Enterococcus faecalis pheS, Phenylalanine--tRNA ligase alpha subunit [Q836J6]

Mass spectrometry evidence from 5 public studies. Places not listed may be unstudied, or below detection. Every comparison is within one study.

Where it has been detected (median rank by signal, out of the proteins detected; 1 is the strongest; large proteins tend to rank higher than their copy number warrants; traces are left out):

biofilm (Proteus mirabilis with Enterococcus faecalis) — rank 350 of 5000 (1 study)
cultured cells — rank 340 of 1700 (3 studies, 170 to 720)

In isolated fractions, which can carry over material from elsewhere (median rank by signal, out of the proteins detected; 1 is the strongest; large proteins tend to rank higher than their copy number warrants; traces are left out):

cultured cells, soluble fraction — rank 380 of 1500 (1 study)